# Zea mays Chaperone protein dnaJ A6 chloroplastic (ZEAMMB73_Zm00001d024635) [A0A1D6J0T0]

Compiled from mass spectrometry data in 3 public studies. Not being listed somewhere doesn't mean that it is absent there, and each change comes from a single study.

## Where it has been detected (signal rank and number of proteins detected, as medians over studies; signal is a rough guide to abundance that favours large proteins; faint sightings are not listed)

- leaf	rank 1200 of 1700 (1 study)
- root	rank 3000 of 5200 (1 study)

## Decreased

- drought (10 days) vs well-watered, in inbred B73 — RuBisCO-depleted leaf extracts of maize inbred B73 — 2.5-fold (n=3)